## Rattus norvegicus Mfap2 (Microfibril associated protein 2) [D3Z952]

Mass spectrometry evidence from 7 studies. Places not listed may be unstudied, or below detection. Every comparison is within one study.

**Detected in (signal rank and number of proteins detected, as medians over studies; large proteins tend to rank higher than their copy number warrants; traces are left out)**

- glomerulus: #330 of 6200 (1 study)
- submandibular gland: #950 of 4700 (1 study)
- kidney tubules: #1400 of 5900 (1 study)
- right atrium: #2100 of 5700 (1 study)
- left atrium: #2200 of 5600 (1 study)
- heart: #3000 of 4600 (3 studies, 1300 to 3700)
- left ventricle: #3700 of 5400 (1 study)
- neurointermediate lobe of pituitary: #4600 of 7000 (1 study)

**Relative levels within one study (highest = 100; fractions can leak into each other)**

- right atrium 100, left atrium 78, left ventricle 18, right ventricle 18

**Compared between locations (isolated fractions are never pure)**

- Rattus norvegicus; tubules vs glomeruli, after ex vivo perifusion: 6.2x lower (n=3)
- heart tissue of rats; left atrium vs left ventricle: 4.3x higher (n=3)
- heart tissue of rats; right atrium vs right ventricle: 4.6x higher (n=3)